# Sus scrofa F11R (Junctional adhesion molecule A)

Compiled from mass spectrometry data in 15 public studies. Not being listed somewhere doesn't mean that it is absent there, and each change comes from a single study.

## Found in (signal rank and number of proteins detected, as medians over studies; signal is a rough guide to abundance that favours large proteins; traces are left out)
• anterior pituitary cells | rank 570 of 6400 (1 study)
• lung | rank 560 of 4600 (1 study)
• stomach fundus | rank 440 of 2400 (1 study)
• lung | rank 740 of 6100 (1 study)
• pancreas | rank 1100 of 6500 (2 studies, 830 to 1300)
• distal colon | rank 880 of 3200 (1 study)
• pancreatic ductal organoids | rank 1500 of 8300 (1 study)
• jejunum | rank 950 of 3500 (1 study)
• proximal colon | rank 1100 of 3500 (1 study)
• pituitary gland | rank 1500 of 6400 (1 study)
• endometrium | rank 1600 of 5100 (1 study)
• cecum | rank 1400 of 3500 (1 study)
• liver | rank 1900 of 5600 (1 study)
• stomach pylorus | rank 1500 of 3000 (1 study)
• caudate nucleus | rank 2000 of 5100 (1 study)
• kidney | rank 1900 of 3300 (1 study)
• lung upper lobe | rank 1800 of 2900 (1 study)
• lung lower lobe | rank 1900 of 3200 (1 study)
• ileum | rank 2100 of 3300 (1 study)
• duodenum | rank 2300 of 3500 (1 study)
• left atrium | rank 3200 of 5200 (1 study)
• right atrium | rank 3300 of 5200 (1 study)
• right ventricle | rank 3300 of 5000 (1 study)
• left ventricle | rank 3300 of 5000 (1 study)

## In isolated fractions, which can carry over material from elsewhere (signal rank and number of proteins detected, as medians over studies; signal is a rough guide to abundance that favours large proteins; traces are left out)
• gastric parietal cells, stimulation-associated vesicles | rank 190 of 2400 (1 study)
• gastric parietal cells, tubulovesicles | rank 250 of 2400 (1 study)